== SLC2A1 (Solute carrier family 2, facilitated glucose transporter member 1) in Homo sapiens (entries 1 to 245 of 1225) ==

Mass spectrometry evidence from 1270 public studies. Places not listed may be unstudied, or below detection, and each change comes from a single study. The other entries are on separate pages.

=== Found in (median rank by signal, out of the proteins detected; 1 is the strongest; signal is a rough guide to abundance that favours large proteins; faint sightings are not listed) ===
- infected red blood cells (Plasmodium falciparum with Homo sapiens) [#4 of 1900 (1 study)]
- embryo [#16 of 1200 (1 study)]
- temporal artery [#42 of 4200 (1 study)]
- endometrial organoids [#25 of 1100 (1 study)]
- maternal-fetal contact region [#28 of 1200 (1 study)]
- placenta barrier model [#72 of 7000 (1 study)]
- trigeminal ganglion [#45 of 2300 (1 study)]
- amnion [#44 of 2100 (1 study)]
- glioma stem cells [#82 of 7000 (3 studies, 37 to 1200)]
- red blood cells [#22 of 490 (9 studies, middle half 17 to 37)]
- reticulocytes [#35 of 1200 (1 study)]
- EGI-1 cells [#80 of 5800 (1 study)]
- bone marrow reticulocytes [#46 of 1700 (1 study)]
- occipital artery [#80 of 4200 (1 study)]
- inner limiting membrane [#35 of 670 (1 study)]
- placental villi [#87 of 3200 (1 study)]
- ARPE-19 cells [#140 of 6600 (2 studies, 70 to 220)]
- SW480 cells [#150 of 6700 (8 studies, middle half 120 to 380)]
- placental villi (Homo sapiens with Zika virus) [#110 of 3200 (1 study)]
- epiretinal membrane [#72 of 1200 (1 study)]
- cerebral thrombus [#49 of 530 (1 study)]
- ABC-1 cells [#130 of 3300 (1 study)]
- anterior lens capsule [#160 of 5500 (1 study)]
- CaOV3 cells [#160 of 5000 (1 study)]
- retina [#140 of 4100 (2 studies, 100 to 180)]
- N/TERT-1 keratinocytes [#190 of 6900 (1 study)]
- thrombus [#100 of 1800 (2 studies, 81 to 120)]
- HFE145 cells [#120 of 2400 (1 study)]
- JHOC-5 cells [#210 of 6900 (2 studies, 150 to 270)]
- pelvis [#190 of 5400 (1 study)]
- MKN45 cells [#130 of 2400 (1 study)]
- jejunal enteroids [#220 of 6700 (1 study)]
- RCC4 cells [#210 of 6300 (1 study)]
- H441 cells [#240 of 7600 (3 studies, 200 to 1000)]
- neural stem cells [#270 of 8400 (2 studies, 180 to 350)]
- blood [#94 of 950 (3 studies, 2 to 130)]
- SW480 and SW620 cells [#190 of 3700 (1 study)]
- skull [#210 of 4200 (2 studies, 140 to 270)]
- cardiac microtissue [#190 of 3300 (1 study)]
- trophectoderm-like cells [#310 of 8600 (1 study)]
- A375R cells [#250 of 5600 (1 study)]
- iPSC-derived retinal pigment epithelium [#300 of 7600 (1 study)]
- glioblastoma stem cells [#190 of 2900 (2 studies, 78 to 310)]
- cerebral arteries [#77 of 430 (1 study)]
- brain capillary [#74 of 390 (1 study)]
- mural thrombus [#160 of 1700 (1 study)]
- head and neck squamous cell carcinoma tumor [#400 of 9200 (1 study)]
- retinal pigment epithelium [#350 of 7100 (1 study)]
- intervertebral disc [#160 of 1400 (1 study)]
- SW48 cells [#250 of 3400 (1 study)]
- Caco-2 cells [#260 of 3600 (6 studies, 73 to 980)]
- oral squamous cell carcinoma [#290 of 4600 (1 study)]
- BeWo b30 cells [#280 of 4000 (1 study)]
- PEO1 cells [#350 of 6300 (1 study)]
- AGS cells [#340 of 5300 (3 studies, 140 to 860)]
- telencephalic organoids [#360 of 5900 (1 study)]
- 3D intestinal model [#160 of 1100 (1 study)]
- HepG2 cells [#360 of 5700 (22 studies, middle half 190 to 540)]
- iPSC-derived cardiomyocyte differentiation culture [#320 of 4400 (1 study)]
- metastatic pancreatic ductal adenocarcinoma tumor [#410 of 7000 (1 study)]
- sonicate fluid [#270 of 2700 (1 study)]
- liver metastasis [#430 of 7000 (1 study)]
- vertebra [#390 of 5700 (1 study)]
- skin dermal-epidermal junction [#160 of 920 (1 study)]
- placenta [#210 of 1600 (3 studies, 43 to 350)]
- HPNE cells [#380 of 4900 (1 study)]
- SW620 cells [#440 of 6500 (5 studies, 360 to 1200)]
- KURAMOCHI cells [#390 of 5100 (1 study)]
- NT2 cells [#430 of 6100 (2 studies, 390 to 480)]
- iPSC-derived cardiac cells [#460 of 6800 (1 study)]
- SU.86.86 cells [#510 of 7900 (1 study)]
- RPE1 cells [#320 of 3000 (5 studies, 190 to 1100)]
- BLM cells [#510 of 7700 (1 study)]
- surgical drain fluid [#240 of 1700 (1 study)]
- SCC-25 cells [#340 of 3300 (1 study)]
- enteroids [#480 of 6300 (1 study)]
- LS1034 cells [#540 of 7900 (1 study)]
- meninges [#320 of 2800 (2 studies, 230 to 420)]
- stem cell-derived cardiomyocyte aggregates [#390 of 4000 (1 study)]
- Merkel cell carcinoma xenograft tumor (Homo sapiens with Mus musculus) [#650 of 11000 (1 study)]
- sural nerve [#190 of 920 (1 study)]
- iPSC-derived cardioids [#430 of 4600 (1 study)]
- RPTEC/TERT1 cells [#370 of 3300 (2 studies, 290 to 440)]
- lentoid bodies [#610 of 8700 (1 study)]
- low-grade serous ovarian cancer cells [#380 of 3400 (1 study)]
- intestinal epithelial cell monolayers [#490 of 5500 (1 study)]
- iPSC-derived endothelial cells [#540 of 6700 (1 study)]
- 3D bone model [#380 of 3300 (1 study)]
- HepAD38 cells [#440 of 4400 (1 study)]
- amniotic fluid cells [#280 of 1800 (3 studies, 210 to 740)]
- trophoblast stem cells [#490 of 5200 (2 studies, 200 to 780)]
- CD8+ CAR-T cells [#560 of 6400 (1 study)]
- MDA-MB-415 cells [#450 of 4000 (1 study)]
- Hs 766T cells [#350 of 2400 (2 studies, 210 to 480)]
- SK-BR-3 cells [#530 of 5600 (3 studies, 480 to 1400)]
- peripheral nerve [#150 of 450 (1 study)]
- bile duct [#490 of 4600 (1 study)]
- H4 cells [#520 of 5100 (1 study)]
- LN-18 cells [#350 of 2300 (1 study)]
- pelvis bone marrow [#540 of 5500 (1 study)]
- drain fluid [#280 of 1500 (1 study)]
- epidermis [#320 of 1900 (3 studies, 290 to 850)]
- chorionic villi [#250 of 1100 (2 studies, 200 to 310)]
- 3D intestinal model (Homo sapiens with Entamoeba histolytica) [#260 of 1200 (1 study)]
- intervertebral disc (Homo sapiens with Mycobacterium tuberculosis) [#280 of 1400 (1 study)]
- HT-29 cells [#630 of 7100 (6 studies, 170 to 1900)]
- LPS141 cells [#610 of 6600 (1 study)]
- SK-MEL-147 cells [#680 of 8000 (1 study)]
- MelJuSo cells [#550 of 5000 (2 studies, 510 to 580)]
- hTERT RPE-1 cells [#660 of 7100 (3 studies, 430 to 1700)]
- gastric cancer cell lines [#680 of 7500 (1 study)]
- HSC-6 cells [#450 of 3200 (1 study)]
- imBMEP-A cells [#470 of 3500 (1 study)]
- SK-MEL-2 cells [#650 of 6600 (1 study)]
- HT-1080 cells [#570 of 5000 (5 studies, 280 to 830)]
- brain [#550 of 4700 (5 studies, 380 to 1500)]
- substantia nigra [#580 of 5000 (2 studies, 500 to 650)]
- 143B cells [#550 of 4500 (1 study)]
- intestinal organoid monolayers (Homo sapiens with microbial community) [#650 of 6300 (1 study)]
- ACH-3P cells [#420 of 2600 (1 study)]
- DU145 cells [#650 of 6200 (2 studies, 540 to 760)]
- olfactory mucosa [#480 of 3300 (1 study)]
- proximal tubular epithelial cells [#660 of 6400 (1 study)]
- hepatic progenitor cells [#480 of 3400 (1 study)]
- leukocytes [#250 of 880 (1 study)]
- pluripotent stem cells [#630 of 5600 (1 study)]
- lens capsule [#220 of 680 (2 studies, 170 to 260)]
- DLD-1 cells [#520 of 3800 (9 studies, middle half 420 to 690)]
- induced pluripotent stem cells [#720 of 7200 (19 studies, middle half 330 to 1000)]
- gingival crevicular fluid (Homo sapiens with microbial community) [#420 of 2500 (1 study)]
- lens [#250 of 880 (2 studies, 200 to 300)]
- UMRC-2 cells [#440 of 2400 (1 study)]
- limbal epithelial stem cells [#570 of 4100 (1 study)]
- skin organoid epidermis [#750 of 7100 (1 study)]
- iPSC-derived midbrain progenitor cells [#730 of 6700 (1 study)]
- choroid plexus organoids [#720 of 6300 (1 study)]
- Caki-2 cells [#520 of 3300 (1 study)]
- colorectal cancer organoids [#610 of 4600 (4 studies, 570 to 2800)]
- OV231 cells [#770 of 7200 (1 study)]
- cerebral organoids [#720 of 6100 (7 studies, 200 to 1100)]
- 786-O cells [#400 of 1900 (2 studies, 270 to 540)]
- BxPC-3 cells [#540 of 3300 (3 studies, 530 to 650)]
- bronchial epithelial cells (Homo sapiens with Severe acute respiratory syndrome-related coronavirus) [#690 of 5400 (1 study)]
- bile [#420 of 2000 (2 studies, 330 to 520)]
- IGROV1 cells [#680 of 5200 (1 study)]
- AC16 cells [#760 of 6500 (2 studies, 450 to 1100)]
- neural progenitor cells [#760 of 6500 (4 studies, 160 to 1200)]
- skeletal muscle organoids [#290 of 920 (1 study)]
- H460 cells [#660 of 4800 (2 studies, 600 to 710)]
- COR-L24 cells [#880 of 8500 (1 study)]
- HCT-15 cells [#740 of 5900 (2 studies, 290 to 1200)]
- HPAC cells [#630 of 4300 (2 studies, 360 to 910)]
- breast [#630 of 4200 (4 studies, 370 to 2700)]
- blastocyst [#740 of 5800 (1 study)]
- iPSC-derived cortical neurons [#730 of 5500 (2 studies, 610 to 860)]
- temporal cortex [#690 of 4800 (2 studies, 560 to 820)]
- HPAF-II cells [#620 of 3800 (2 studies, 590 to 640)]
- SeAx cells [#590 of 3500 (1 study)]
- skull bone marrow [#660 of 4300 (1 study)]
- KYSE-270 cells [#910 of 8300 (1 study)]
- MDA-MB-231 cells [#650 of 4200 (39 studies, middle half 360 to 1300)]
- craniopharyngioma [#610 of 3600 (1 study)]
- bronchial epithelial cells (Homo sapiens with Severe acute respiratory syndrome coronavirus 2) [#750 of 5400 (1 study)]
- organotypic epidermis [#840 of 6700 (1 study)]
- blood outgrowth endothelial cells [#940 of 8300 (1 study)]
- MKN cells [#480 of 2200 (1 study)]
- bronchial epithelial cells [#630 of 3700 (3 studies, 300 to 880)]
- thoracic aorta [#860 of 6800 (1 study)]
- OVCAR-3 cells [#890 of 7300 (3 studies, 550 to 900)]
- iris [#550 of 2800 (1 study)]
- A549-ACE2 cells (Homo sapiens with Severe acute respiratory syndrome-related coronavirus) [#800 of 5700 (1 study)]
- OVSAHO cells [#750 of 5000 (1 study)]
- ACHN cells [#640 of 3400 (1 study)]
- CuFi-5 cells [#660 of 3700 (1 study)]
- medulloblastoma tumor [#1000 of 8300 (1 study)]
- Calu-3 cells [#950 of 7400 (2 studies, 360 to 1500)]
- lung adenocarcinoma cells [#830 of 5600 (3 studies, 610 to 1300)]
- lymph node perfusate [#420 of 1500 (1 study)]
- A549 cells [#880 of 6300 (26 studies, middle half 550 to 1400)]
- A2780 cells [#950 of 7300 (3 studies, 650 to 3800)]
- ES-2 cells [#780 of 4800 (1 study)]
- Caki-1 cells [#600 of 2800 (2 studies, 560 to 650)]
- A-498 cells [#840 of 5300 (2 studies, 380 to 1300)]
- H1299 cells [#980 of 7300 (3 studies, 600 to 1400)]
- carotid atherosclerotic plaque [#640 of 3000 (2 studies, 410 to 860)]
- epidermal keratinocytes [#630 of 2900 (3 studies, 260 to 640)]
- MFM223 and MDA-MB-231 cells [#970 of 6900 (1 study)]
- LM3 cells [#840 of 5300 (1 study)]
- 1411H cells [#540 of 2100 (1 study)]
- SNU-387 cells [#940 of 6300 (2 studies, 770 to 1100)]
- iPSC-derived cardiomyocytes [#800 of 4600 (6 studies, 190 to 1900)]
- IMR-90 cells [#1000 of 7500 (1 study)]
- A375 cells [#900 of 5600 (14 studies, middle half 530 to 1500)]
- RD cells [#1100 of 7700 (2 studies, 500 to 1600)]
- esophageal epithelium [#600 of 2500 (1 study)]
- adrenal gland [#900 of 5600 (2 studies, 810 to 990)]
- CD8+ T cells [#640 of 2800 (2 studies, 290 to 980)]
- WI-38 cells [#610 of 2500 (1 study)]
- teratoma [#710 of 3400 (1 study)]
- SW1463 cells [#1100 of 8600 (1 study)]
- HaCaT cells [#990 of 6600 (5 studies, 450 to 2900)]
- T24 cells [#680 of 3000 (3 studies, 540 to 720)]
- A431 cells [#990 of 6200 (4 studies, 640 to 1400)]
- RERF-LC-KJ cells [#720 of 3300 (1 study)]
- SKOV3-IP1 cells [#1000 of 6300 (1 study)]
- U251 cells [#940 of 5400 (3 studies, 670 to 980)]
- brain organoids (Homo sapiens with Oropouche virus) [#930 of 5200 (1 study)]
- GAMG cells [#1100 of 7000 (2 studies, 1000 to 1100)]
- induced hepatocytes [#990 of 5900 (1 study)]
- NIH:OVCAR-3 cells [#910 of 4900 (1 study)]
- spleen [#740 of 3200 (1 study)]
- B-ALL cells [#560 of 1800 (1 study)]
- astrocytes [#820 of 4000 (3 studies, 440 to 1600)]
- hESC-derived organoids [#1100 of 7200 (1 study)]
- Calu-3 cells (Homo sapiens with Severe acute respiratory syndrome coronavirus 2) [#1100 of 7400 (4 studies, 390 to 2500)]
- KM12 cells [#980 of 5500 (2 studies, 250 to 1700)]
- NCI-H1975 cells [#980 of 5500 (2 studies, 880 to 1100)]
- subcutaneous adipose tissue [#740 of 3100 (4 studies, 540 to 1100)]
- articular chondrocytes [#1100 of 7200 (1 study)]
- NCI-H2030 cells [#1000 of 5600 (2 studies, 710 to 1300)]
- skeletal muscle fibers [#670 of 2400 (2 studies, 530 to 800)]
- seminal vesicle [#580 of 1800 (1 study)]
- HCT116 cells [#970 of 5100 (34 studies, middle half 640 to 1400)]
- iPSC-derived astrocytes [#1100 of 6800 (4 studies, 530 to 2800)]
- CA1 region of hippocampus [#990 of 5300 (1 study)]
- entorhinal cortex [#950 of 4800 (1 study)]
- Caco-2 cells (Homo sapiens with Severe acute respiratory syndrome coronavirus 2) [#980 of 5100 (4 studies, 370 to 2100)]
- MEG-01 cells [#1200 of 7300 (2 studies, 1000 to 1300)]
- kidney organoids [#910 of 4200 (1 study)]
- HCC38 cells [#440 of 960 (1 study)]
- HMy2.C1R cells [#1300 of 7700 (1 study)]
- QH cells [#850 of 3500 (1 study)]
- tonsil [#860 of 3600 (2 studies, 850 to 860)]
- decidua [#630 of 1900 (1 study)]
- CD4+ CAR-T cells [#1000 of 5100 (1 study)]
- RMG-1 cells [#730 of 2500 (1 study)]
- Ishikawa cells [#1100 of 5400 (2 studies, 52 to 2100)]
- bladder cancer cell lines [#1000 of 4900 (1 study)]
- keratinocytes [#940 of 4100 (6 studies, 350 to 2300)]
- A549 cells (Homo sapiens with Human adenovirus C serotype 5) [#1100 of 5600 (1 study)]
- intracellular in epithelial cells (Pseudomonas aeruginosa with Homo sapiens) [#960 of 4200 (1 study)]
- MDA-MB-435 cells [#670 of 2000 (1 study)]
- HEL92.1.7 cells [#1100 of 5800 (1 study)]
- KM12C cells [#1200 of 6800 (1 study)]
- vertebra bone marrow [#1100 of 5400 (1 study)]